== tubulin folding cofactor A (TBCA) in Equus caballus ==

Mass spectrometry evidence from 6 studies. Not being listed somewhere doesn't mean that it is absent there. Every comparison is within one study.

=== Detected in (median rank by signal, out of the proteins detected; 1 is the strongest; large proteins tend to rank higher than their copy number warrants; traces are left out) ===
• endometrium | #410 of 2000 (1 study)
• right ventricle | #850 of 4600 (1 study)
• left ventricle | #750 of 3600 (2 studies, 730 to 780)
• right atrium | #980 of 3900 (2 studies, 970 to 990)
• left atrium | #910 of 3100 (3 studies, 420 to 1100)
• articular cartilage | #1200 of 3000 (1 study)
• myofibroblasts | #1500 of 3200 (1 study)